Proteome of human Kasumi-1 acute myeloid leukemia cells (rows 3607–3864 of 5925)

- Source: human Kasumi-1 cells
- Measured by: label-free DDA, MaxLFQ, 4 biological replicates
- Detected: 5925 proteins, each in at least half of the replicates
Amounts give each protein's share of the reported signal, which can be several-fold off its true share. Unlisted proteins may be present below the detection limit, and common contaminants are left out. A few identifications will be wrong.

| gene | protein | abundance (ppm) | found in |
| --- | --- | --- | --- |
| OTULIN | Ubiquitin thioesterase otulin | 20 | 4/4 |
| MSRB3 | Methionine-R-sulfoxide reductase B3 | 20 | 4/4 |
| INPP5B | Type II inositol 1,4,5-trisphosphate 5-phosphatase | 19 | 4/4 |
| RAB11B | Ras-related protein Rab-11B | 19 | 4/4 |
| DLG1 | Disks large homolog 1 | 19 | 4/4 |
| ANKRD27 | Ankyrin repeat domain-containing protein 27 | 19 | 4/4 |
| TRUB2 | Pseudouridylate synthase TRUB2, mitochondrial | 19 | 4/4 |
| BIN2 | Bridging integrator 2 | 19 | 4/4 |
| TRAM1 | Translocating chain-associated membrane protein 1 | 19 | 4/4 |
| RIMOC1 | RAB7A-interacting MON1-CCZ1 complex subunit 1 | 19 | 4/4 |
| EPB41L3 | Band 4.1-like protein 3 | 19 | 4/4 |
| ERCC3 | General transcription and DNA repair factor IIH helicase/translocase subunit XPB | 19 | 4/4 |
| MFSD1 | Lysosomal dipeptide transporter MFSD1 | 19 | 4/4 |
| POLE4 | DNA polymerase epsilon subunit 4 | 19 | 4/4 |
| CIT | Citron Rho-interacting kinase | 19 | 4/4 |
| YTHDF1 | YTH domain-containing family protein 1 | 19 | 4/4 |
| HIRIP3 | HIRA-interacting protein 3 | 19 | 4/4 |
| UNK | RING finger protein unkempt homolog | 19 | 4/4 |
| SRA1 | Steroid receptor RNA activator 1 | 19 | 4/4 |
| GTF2E1 | General transcription factor IIE subunit 1 | 19 | 4/4 |
| AAMP | Angio-associated migratory cell protein | 19 | 4/4 |
| RABEPK | Rab9 effector protein with kelch motifs | 19 | 4/4 |
| HMCES | Abasic site processing protein HMCES | 19 | 4/4 |
| VKORC1L1 | Vitamin K epoxide reductase complex subunit 1-like protein 1 | 19 | 4/4 |
| STRN3 | Striatin-3 | 19 | 4/4 |
| FAHD1 | Oxaloacetate tautomerase FAHD1, mitochondrial | 19 | 4/4 |
| RPAP1 | RNA polymerase II-associated protein 1 | 19 | 4/4 |
| DCAKD | Dephospho-CoA kinase domain-containing protein | 19 | 4/4 |
| TMBIM6 | Bax inhibitor 1 | 19 | 4/4 |
| SLBP | Histone RNA hairpin-binding protein | 19 | 4/4 |
| WDFY1 | WD repeat and FYVE domain-containing protein 1 | 19 | 4/4 |
| SMIM24 | Small integral membrane protein 24 | 19 | 4/4 |
| ERI1 | 3'-5' exoribonuclease 1 | 19 | 4/4 |
| UBE2J1 | Ubiquitin-conjugating enzyme E2 J1 | 19 | 4/4 |
| ABCC4 | ATP-binding cassette sub-family C member 4 | 19 | 4/4 |
| DPH5 | Diphthine methyl ester synthase | 19 | 4/4 |
| TRAPPC12 | Trafficking protein particle complex subunit 12 | 19 | 4/4 |
| REPIN1 | DNA-binding protein REPIN1 | 19 | 4/4 |
| ZNF148 | Zinc finger protein 148 | 19 | 4/4 |
| DDX28 | Probable ATP-dependent RNA helicase DDX28 | 19 | 4/4 |
| MNAT1 | CDK-activating kinase assembly factor MAT1 | 19 | 4/4 |
| LOXL3 | Lysyl oxidase homolog 3 | 19 | 4/4 |
| ALKBH2 | DNA oxidative demethylase ALKBH2 | 19 | 4/4 |
| SLMAP | Sarcolemmal membrane-associated protein | 19 | 4/4 |
| SEC11C | Signal peptidase complex catalytic subunit SEC11C | 19 | 4/4 |
| RINT1 | RAD50-interacting protein 1 | 19 | 4/4 |
| BPNT2 | Golgi-resident adenosine 3',5'-bisphosphate 3'-phosphatase | 19 | 4/4 |
| SIGLEC12 | Sialic acid-binding Ig-like lectin 12 | 19 | 4/4 |
| AURKB | Aurora kinase B | 19 | 4/4 |
| SUPT4H1 | Transcription elongation factor SPT4 | 19 | 4/4 |
| NDUFB5 | NADH dehydrogenase [ubiquinone] 1 beta subcomplex subunit 5, mitochondrial | 19 | 4/4 |
| BECN1 | Beclin-1 | 19 | 4/4 |
| PPP4R3B | Serine/threonine-protein phosphatase 4 regulatory subunit 3B | 19 | 4/4 |
| DGAT1 | Diacylglycerol O-acyltransferase 1 | 19 | 4/4 |
| GTPBP10 | GTP-binding protein 10 | 19 | 4/4 |
| OGFOD3 | 2-oxoglutarate and iron-dependent oxygenase domain-containing protein 3 | 19 | 4/4 |
| MIPEP | Mitochondrial intermediate peptidase | 19 | 4/4 |
| DERL1 | Derlin-1 | 19 | 4/4 |
| CCDC9 | Coiled-coil domain-containing protein 9 | 19 | 4/4 |
| TOPBP1 | DNA topoisomerase 2-binding protein 1 | 19 | 4/4 |
| ASCC2 | Activating signal cointegrator 1 complex subunit 2 | 19 | 4/4 |
| PATL1 | Protein PAT1 homolog 1 | 19 | 4/4 |
| ZNF330 | Zinc finger protein 330 | 19 | 4/4 |
| APOOL | MICOS complex subunit MIC27 | 19 | 4/4 |
| C11orf68 | UPF0696 protein C11orf68 | 19 | 4/4 |
| ATP2B1 | Plasma membrane calcium-transporting ATPase 1 | 19 | 4/4 |
| CHMP1B | Charged multivesicular body protein 1b | 19 | 3/4 |
| ABHD17B | Alpha/beta hydrolase domain-containing protein 17B | 19 | 4/4 |
| CLCC1 | Chloride channel CLIC-like protein 1 | 19 | 4/4 |
| ZZEF1 | Zinc finger ZZ-type and EF-hand domain-containing protein 1 | 19 | 4/4 |
| PPP2R5C | Serine/threonine-protein phosphatase 2A 56 kDa regulatory subunit gamma isoform | 19 | 4/4 |
| STX3 | Syntaxin-3 | 19 | 4/4 |
| TRIP6 | Thyroid receptor-interacting protein 6 | 19 | 4/4 |
| RETSAT | All-trans-retinol 13,14-reductase | 19 | 4/4 |
| ZNF24 | Zinc finger protein 24 | 19 | 4/4 |
| GCAT | 2-amino-3-ketobutyrate coenzyme A ligase, mitochondrial | 19 | 4/4 |
| ACOT11 | Acyl-coenzyme A thioesterase 11 | 19 | 4/4 |
| CHMP2A | Charged multivesicular body protein 2a | 19 | 4/4 |
| KIAA2013 | Uncharacterized protein KIAA2013 | 19 | 4/4 |
| SMAD1 | Mothers against decapentaplegic homolog 1 | 19 | 4/4 |
| DMAP1 | DNA methyltransferase 1-associated protein 1 | 19 | 4/4 |
| SCAMP4 | Secretory carrier-associated membrane protein 4 | 19 | 3/4 |
| UQCC1 | Ubiquinol-cytochrome c reductase complex assembly factor 1 | 19 | 4/4 |
| UBXN6 | UBX domain-containing protein 6 | 19 | 4/4 |
| RAPGEF6 | Rap guanine nucleotide exchange factor 6 | 18 | 4/4 |
| ZBTB7A | Zinc finger and BTB domain-containing protein 7A | 18 | 4/4 |
| NSD3 | Histone-lysine N-methyltransferase NSD3 | 18 | 4/4 |
| FNTB | Protein farnesyltransferase subunit beta | 18 | 4/4 |
| ARFIP2 | Arfaptin-2 | 18 | 4/4 |
| MYO5A | Unconventional myosin-Va | 18 | 3/4 |
| VTI1B | Vesicle transport through interaction with t-SNAREs homolog 1B | 18 | 4/4 |
| HDAC6 | Protein deacetylase HDAC6 | 18 | 4/4 |
| ATP2C1 | Calcium-transporting ATPase type 2C member 1 | 18 | 4/4 |
| ERGIC2 | Endoplasmic reticulum-Golgi intermediate compartment protein 2 | 18 | 4/4 |
| BRD7 | Bromodomain-containing protein 7 | 18 | 4/4 |
| TRMT61B | tRNA (adenine(58)-N(1))-methyltransferase, mitochondrial | 18 | 4/4 |
| CAMKK2 | Calcium/calmodulin-dependent protein kinase kinase 2 | 18 | 4/4 |
| PIR | Pirin | 18 | 4/4 |
| CD53 | Leukocyte surface antigen CD53 | 18 | 3/4 |
| TAPBP | Tapasin | 18 | 4/4 |
| PI4KB | Phosphatidylinositol 4-kinase beta | 18 | 4/4 |
| COG4 | Conserved oligomeric Golgi complex subunit 4 | 18 | 4/4 |
| RABGGTB | Geranylgeranyl transferase type-2 subunit beta | 18 | 4/4 |
| COMMD10 | COMM domain-containing protein 10 | 18 | 4/4 |
| WDR48 | WD repeat-containing protein 48 | 18 | 4/4 |
| BLTP3A | Bridge-like lipid transfer protein family member 3A | 18 | 4/4 |
| PTGR3 | Prostaglandin reductase 3 | 18 | 4/4 |
| CENPB | Major centromere autoantigen B | 18 | 4/4 |
| UBE2E1 | Ubiquitin-conjugating enzyme E2 E1 | 18 | 4/4 |
| CYP20A1 | Cytochrome P450 20A1 | 18 | 4/4 |
| KIF20A | Kinesin-like protein KIF20A | 18 | 4/4 |
| CDS2 | Phosphatidate cytidylyltransferase 2 | 18 | 4/4 |
| KDM5B | Lysine-specific demethylase 5B | 18 | 4/4 |
| STK38L | Serine/threonine-protein kinase 38-like | 18 | 4/4 |
| GEMIN2 | Gem-associated protein 2 | 18 | 4/4 |
| CBX8 | Chromobox protein homolog 8 | 18 | 4/4 |
| NDUFA3 | NADH dehydrogenase [ubiquinone] 1 alpha subcomplex subunit 3 | 18 | 4/4 |
| SLC39A7 | Zinc transporter SLC39A7 | 18 | 4/4 |
| MED14 | Mediator of RNA polymerase II transcription subunit 14 | 18 | 4/4 |
| THUMPD3 | tRNA (guanine(6)-N(2))-methyltransferase THUMP3 | 18 | 4/4 |
| PCLAF | PCNA-associated factor | 18 | 4/4 |
| DGKA | Diacylglycerol kinase alpha | 18 | 4/4 |
| WARS2 | Tryptophan--tRNA ligase, mitochondrial | 18 | 4/4 |
| ALKBH5 | RNA demethylase ALKBH5 | 18 | 4/4 |
| MED16 | Mediator of RNA polymerase II transcription subunit 16 | 18 | 4/4 |
| PMM2 | Phosphomannomutase 2 | 18 | 4/4 |
| PON2 | Paraoxonase | 18 | 4/4 |
| NFKBIB | NF-kappa-B inhibitor beta | 18 | 4/4 |
| SCLY | Selenocysteine lyase | 18 | 4/4 |
| TOX4 | TOX high mobility group box family member 4 | 18 | 4/4 |
| IMPACT | Protein IMPACT | 18 | 4/4 |
| MRPL27 | Large ribosomal subunit protein bL27m | 18 | 4/4 |
| CERS6 | Ceramide synthase 6 | 18 | 4/4 |
| PBXIP1 | Pre-B-cell leukemia transcription factor-interacting protein 1 | 18 | 4/4 |
| EIF1AD | Probable RNA-binding protein EIF1AD | 18 | 4/4 |
| PIP4K2B | Phosphatidylinositol 5-phosphate 4-kinase type-2 beta | 18 | 4/4 |
| GSK3A | Glycogen synthase kinase-3 alpha | 18 | 4/4 |
| PPP2R5E | Serine/threonine-protein phosphatase 2A 56 kDa regulatory subunit epsilon isoform | 18 | 4/4 |
| BRAP | BRCA1-associated protein | 18 | 4/4 |
| MRPL14 | Large ribosomal subunit protein uL14m | 18 | 4/4 |
| POM121 | Nuclear envelope pore membrane protein POM 121 | 18 | 4/4 |
| MRPL57 | Large ribosomal subunit protein mL63 | 18 | 4/4 |
| KDM4B | Lysine-specific demethylase 4B | 18 | 4/4 |
| SAP30 | Histone deacetylase complex subunit SAP30 | 18 | 4/4 |
| TPRKB | EKC/KEOPS complex subunit TPRKB | 18 | 4/4 |
| ANKMY2 | Ankyrin repeat and MYND domain-containing protein 2 | 18 | 4/4 |
| PRSS21 | Testisin | 18 | 4/4 |
| POLR2D | DNA-directed RNA polymerase II subunit RPB4 | 18 | 4/4 |
| CEP43 | Centrosomal protein 43 | 18 | 4/4 |
| NT5C3A | Cytosolic 5'-nucleotidase 3A | 18 | 4/4 |
| ABHD11 | sn-1-specific diacylglycerol lipase ABHD11 | 18 | 4/4 |
| ZBTB11 | Zinc finger and BTB domain-containing protein 11 | 18 | 4/4 |
| HIGD2A | HIG1 domain family member 2A, mitochondrial | 18 | 3/4 |
| DACH1 | Dachshund homolog 1 | 18 | 4/4 |
| LZTFL1 | Leucine zipper transcription factor-like protein 1 | 18 | 4/4 |
| PLBD2 | Putative phospholipase B-like 2 | 18 | 4/4 |
| TBC1D2B | TBC1 domain family member 2B | 18 | 4/4 |
| CD59 | CD59 glycoprotein | 18 | 4/4 |
| GOLPH3L | Golgi phosphoprotein 3-like | 18 | 4/4 |
| GOSR1 | Golgi SNAP receptor complex member 1 | 18 | 4/4 |
| ARPC1A | Actin-related protein 2/3 complex subunit 1A | 18 | 4/4 |
| STX12 | Syntaxin-12 | 17 | 4/4 |
| RB1CC1 | RB1-inducible coiled-coil protein 1 | 17 | 4/4 |
| MRPS12 | Small ribosomal subunit protein uS12m | 17 | 4/4 |
| CRYZL1 | Quinone oxidoreductase-like protein 1 | 17 | 4/4 |
| FOXJ3 | Forkhead box protein J3 | 17 | 4/4 |
| NFU1 | NFU1 iron-sulfur cluster scaffold homolog, mitochondrial | 17 | 4/4 |
| RPF1 | Ribosome production factor 1 | 17 | 4/4 |
| KHDC4 | KH homology domain-containing protein 4 | 17 | 4/4 |
| ARL2 | ADP-ribosylation factor-like protein 2 | 17 | 4/4 |
| SLC39A11 | Zinc transporter ZIP11 | 17 | 4/4 |
| PCYOX1L | Prenylcysteine oxidase 1-like | 17 | 4/4 |
| MRPL48 | Large ribosomal subunit protein mL48 | 17 | 4/4 |
| SLC25A29 | Mitochondrial basic amino acids transporter | 17 | 4/4 |
| NUBP1 | Cytosolic Fe-S cluster assembly factor NUBP1 | 17 | 4/4 |
| KCMF1 | E3 ubiquitin-protein ligase KCMF1 | 17 | 4/4 |
| CCNB1 | G2/mitotic-specific cyclin-B1 | 17 | 4/4 |
| NACC1 | Nucleus accumbens-associated protein 1 | 17 | 4/4 |
| RAP1A | Ras-related protein Rap-1A | 17 | 4/4 |
| TUT7 | Terminal uridylyltransferase 7 | 17 | 4/4 |
| MEF2D | Myocyte-specific enhancer factor 2D | 17 | 4/4 |
| YEATS4 | YEATS domain-containing protein 4 | 17 | 4/4 |
| TAF6L | TAF6-like RNA polymerase II p300/CBP-associated factor-associated factor 65 kDa subunit 6L | 17 | 4/4 |
| SPARC | SPARC | 17 | 4/4 |
| MRPL30 | Large ribosomal subunit protein uL30m | 17 | 4/4 |
| CUSTOS | Protein CUSTOS | 17 | 4/4 |
| CPPED1 | Serine/threonine-protein phosphatase CPPED1 | 17 | 4/4 |
| CYTH1 | Cytohesin-1 | 17 | 4/4 |
| MCM3AP | Germinal-center associated nuclear protein | 17 | 4/4 |
| COX6A1 | Cytochrome c oxidase subunit 6A1, mitochondrial | 17 | 4/4 |
| SPC25 | Kinetochore protein Spc25 | 17 | 4/4 |
| POLR2M | DNA-directed RNA polymerase II subunit GRINL1A, isoforms 4/5 | 17 | 4/4 |
| PTPMT1 | Phosphatidylglycerophosphatase and protein-tyrosine phosphatase 1 | 17 | 4/4 |
| RHOF | Rho-related GTP-binding protein RhoF | 17 | 4/4 |
| RALGAPA2 | Ral GTPase-activating protein subunit alpha-2 | 17 | 4/4 |
| SPAG5 | Sperm-associated antigen 5 | 17 | 4/4 |
| TOM1 | Target of Myb1 membrane trafficking protein | 17 | 4/4 |
| DPCD | Protein DPCD | 17 | 4/4 |
| EPDR1 | Mammalian ependymin-related protein 1 | 17 | 4/4 |
| DNAJC21 | DnaJ homolog subfamily C member 21 | 17 | 4/4 |
| SLC4A2 | Anion exchange protein 2 | 17 | 4/4 |
| PHC2 | Polyhomeotic-like protein 2 | 17 | 4/4 |
| TRAPPC5 | Trafficking protein particle complex subunit 5 | 17 | 4/4 |
| EMC7 | Endoplasmic reticulum membrane protein complex subunit 7 | 17 | 4/4 |
| MBD2 | Methyl-CpG-binding domain protein 2 | 17 | 4/4 |
| XRCC4 | DNA repair protein XRCC4 | 17 | 4/4 |
| NUDT15 | Nucleotide triphosphate diphosphatase NUDT15 | 17 | 4/4 |
| ATE1 | Arginyl-tRNA--protein transferase 1 | 17 | 4/4 |
| ABCD1 | ATP-binding cassette sub-family D member 1 | 17 | 4/4 |
| STXBP5 | Syntaxin-binding protein 5 | 17 | 4/4 |
| PHF8 | Histone lysine demethylase PHF8 | 17 | 4/4 |
| CUEDC2 | CUE domain-containing protein 2 | 17 | 4/4 |
| PEX3 | Peroxisomal biogenesis factor 3 | 17 | 4/4 |
| MGST2 | Microsomal glutathione S-transferase 2 | 17 | 3/4 |
| CHRAC1 | Chromatin accessibility complex protein 1 | 17 | 4/4 |
| VPS53 | Vacuolar protein sorting-associated protein 53 homolog | 17 | 4/4 |
| UBE2A | Ubiquitin-conjugating enzyme E2 A | 17 | 4/4 |
| APTX | Aprataxin | 17 | 4/4 |
| STUB1 | E3 ubiquitin-protein ligase CHIP | 17 | 4/4 |
| TESC | Calcineurin B homologous protein 3 | 17 | 4/4 |
| SRPK2 | SRSF protein kinase 2 | 17 | 4/4 |
| G6PC3 | Glucose-6-phosphatase 3 | 17 | 4/4 |
| CPNE7 | Copine-7 | 17 | 4/4 |
| NSD2 | Histone-lysine N-methyltransferase NSD2 | 17 | 4/4 |
| ARMT1 | Damage-control phosphatase ARMT1 | 17 | 4/4 |
| NDUFB1 | NADH dehydrogenase [ubiquinone] 1 beta subcomplex subunit 1 | 17 | 4/4 |
| COG1 | Conserved oligomeric Golgi complex subunit 1 | 17 | 4/4 |
| SYVN1 | E3 ubiquitin-protein ligase synoviolin | 17 | 4/4 |
| WASH3P/WASH2P/WASHC1 | Putative WAS protein family homolog 3 | 17 | 4/4 |
| ZWINT | Outer kinetochore KNL1 complex subunit ZWINT | 17 | 4/4 |
| TBCC | Tubulin-specific chaperone C | 17 | 4/4 |
| MRM1 | rRNA methyltransferase 1, mitochondrial | 17 | 4/4 |
| PINX1 | PIN2/TERF1-interacting telomerase inhibitor 1 | 17 | 4/4 |
| SHMT1 | Serine hydroxymethyltransferase, cytosolic | 17 | 4/4 |
| SMYD3 | Histone-lysine N-methyltransferase SMYD3 | 17 | 4/4 |
| DECR2 | Peroxisomal 2,4-dienoyl-CoA reductase [(3E)-enoyl-CoA-producing] | 17 | 4/4 |
| ZKSCAN1 | Zinc finger protein with KRAB and SCAN domains 1 | 16 | 4/4 |
| CNNM4 | Metal transporter CNNM4 | 16 | 3/4 |
| H7C417 | CRAL-TRIO domain-containing protein | 16 | 4/4 |
| FXR2 | RNA-binding protein FXR2 | 16 | 4/4 |
| CD55 | Complement decay-accelerating factor | 16 | 4/4 |
| ELL | RNA polymerase II elongation factor ELL | 16 | 4/4 |
| COG5 | Conserved oligomeric Golgi complex subunit 5 | 16 | 4/4 |
| COQ6 | Ubiquinone biosynthesis monooxygenase COQ6, mitochondrial | 16 | 4/4 |
| ACOX3 | Peroxisomal acyl-coenzyme A oxidase 3 | 16 | 4/4 |
| MED28 | Mediator of RNA polymerase II transcription subunit 28 | 16 | 4/4 |
| GPALPP1 | GPALPP motifs-containing protein 1 | 16 | 4/4 |
| CCDC134 | Coiled-coil domain-containing protein 134 | 16 | 4/4 |
| TEX30 | Testis-expressed protein 30 | 16 | 4/4 |
| NUSAP1 | Nucleolar and spindle-associated protein 1 | 16 | 4/4 |
| ALG5 | Dolichyl-phosphate beta-glucosyltransferase | 16 | 4/4 |
| CD151 | CD151 antigen | 16 | 4/4 |
| CDC45 | Cell division control protein 45 homolog | 16 | 4/4 |
| TMEM38B | Trimeric intracellular cation channel type B | 16 | 4/4 |
| MAP3K20 | Mitogen-activated protein kinase kinase kinase 20 | 16 | 4/4 |
| MFSD10 | Major facilitator superfamily domain-containing protein 10 | 16 | 4/4 |
| TXNL4A | Thioredoxin-like protein 4A | 16 | 4/4 |
| RPAP2 | Putative RNA polymerase II subunit B1 CTD phosphatase RPAP2 | 16 | 4/4 |